== Trypanosoma cruzi MOQ_008779 (Glutamamyl carboxypeptidase, putative,metallo-peptidase, clan MH, family M18, putative) ==

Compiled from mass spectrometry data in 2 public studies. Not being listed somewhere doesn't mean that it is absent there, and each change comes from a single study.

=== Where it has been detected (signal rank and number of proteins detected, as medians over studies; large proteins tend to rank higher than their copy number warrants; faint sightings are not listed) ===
- cultured cells  rank 19 of 1900 (1 study)
- cultured cells  rank 960 of 3200 (1 study)

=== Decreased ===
- metacyclic trypomastigotes vs epimastigotes — Trypanosoma cruzi Sylvio X10 metacyclic trypomastigotes purified from culture vs Trypanosoma cruzi Sylvio X10 epimastigotes from axenic culture — 2-fold (n=4)
- amastigotes vs epimastigotes — Trypanosoma cruzi Sylvio X10 amastigotes purified from infected H9-C2 cardiomyocyte cultures vs Trypanosoma cruzi Sylvio X10 epimastigotes from axenic culture — 29-fold (n=4)
- cell-derived trypomastigotes vs epimastigotes — Trypanosoma cruzi Sylvio X10 cell culture-derived trypomastigotes from infected H9-C2 cardiomyocyte cultures vs Trypanosoma cruzi Sylvio X10 epimastigotes from axenic culture — 5.8-fold (n=4)